Gem-associated protein 5-like isoform X2 (LOC108710817), Xenopus laevis [A0A8J1MKI2]

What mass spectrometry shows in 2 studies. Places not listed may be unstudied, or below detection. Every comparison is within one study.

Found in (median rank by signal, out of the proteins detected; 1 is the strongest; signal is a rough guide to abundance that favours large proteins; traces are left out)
- oocytes [#1400 of 5100 (1 study)]

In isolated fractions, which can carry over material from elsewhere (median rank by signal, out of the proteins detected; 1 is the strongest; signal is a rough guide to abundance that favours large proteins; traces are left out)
- egg extract, sucrose gradient fraction [#160 of 2000 (1 study)]

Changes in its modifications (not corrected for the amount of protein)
- S886 phosphorylation (A0A8J1MKI2): Gwl depletion vs control antibody, at germinal vesicle breakdown, in progesterone-matured Xenopus laevis oocytes injected with HA-TRIM21 mRNA: 19x lower (n=5)
- S886 phosphorylation (A0A8J1MKI2): Gwl depletion vs control antibody, 4 h after germinal vesicle breakdown, in progesterone-matured Xenopus laevis oocytes injected with HA-TRIM21 mRNA: 15x lower (n=5)
- S888 phosphorylation (A0A8J1MKI2): Gwl depletion vs control antibody, at germinal vesicle breakdown, in progesterone-matured Xenopus laevis oocytes injected with HA-TRIM21 mRNA: 14x lower (n=5)
- S888 phosphorylation (A0A8J1MKI2): Gwl depletion vs control antibody, 4 h after germinal vesicle breakdown, in progesterone-matured Xenopus laevis oocytes injected with HA-TRIM21 mRNA: 15x lower (n=5)
- T759 phosphorylation (A0A8J1MKI2): Gwl depletion vs control antibody, at germinal vesicle breakdown, in progesterone-matured Xenopus laevis oocytes injected with HA-TRIM21 mRNA: 15x lower (n=5)
- T759 phosphorylation (A0A8J1MKI2): Gwl depletion vs control antibody, 4 h after germinal vesicle breakdown, in progesterone-matured Xenopus laevis oocytes injected with HA-TRIM21 mRNA: 27x lower (n=5)